# Isonicotinic acid

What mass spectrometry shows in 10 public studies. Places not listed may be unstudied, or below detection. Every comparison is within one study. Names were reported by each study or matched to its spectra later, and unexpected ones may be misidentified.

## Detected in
- mother bulb (Corydalis yanhusuo); 1 study
- son bulb (Corydalis yanhusuo); 1 study
- fruit (Eriobotrya japonica); 1 study
- blood plasma (Homo sapiens); 1 study
- liver (Macaca fascicularis); 1 study
- hepatic portal vein serum (Macaca fascicularis); 1 study
- kidney (Mus musculus); 1 study
- feces (Mus musculus); 1 study
- cerebral cortex (Mus musculus); 1 study
- tumor-associated myeloid cells (Mus musculus); 1 study
- bone marrow-derived macrophages (Mus musculus); 1 study
- whole plant (Oryza sativa); 1 study

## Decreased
- mother bulbs of field-grown Corydalis yanhusuo; maturity period vs expansion period: 3.4x (n=3)
- son bulbs of field-grown Corydalis yanhusuo; maturity period vs expansion period: 3.1x (n=3)